== Canis lupus A0A5F4D6N0 IF rod domain-containing protein ==

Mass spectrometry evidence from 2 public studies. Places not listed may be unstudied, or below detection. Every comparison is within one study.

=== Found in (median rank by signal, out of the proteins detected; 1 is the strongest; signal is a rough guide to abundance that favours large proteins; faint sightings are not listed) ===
• SI-6 cells (Canis lupus familiaris with Influenza A virus)	rank 180 of 1300 (1 study)
• MDCK cells (Canis lupus familiaris with Influenza A virus)	rank 210 of 1300 (1 study)

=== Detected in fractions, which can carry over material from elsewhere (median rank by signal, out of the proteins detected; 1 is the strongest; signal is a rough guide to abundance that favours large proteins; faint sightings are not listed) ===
• proximal colon, mucus	rank 150 of 3200 (1 study)
• jejunum, mucus	rank 290 of 3500 (1 study)
• duodenum, mucus	rank 280 of 3300 (1 study)
• ileum, mucus	rank 280 of 3100 (1 study)
• cecum, mucus	rank 380 of 2700 (1 study)
• distal colon, mucus	rank 510 of 3600 (1 study)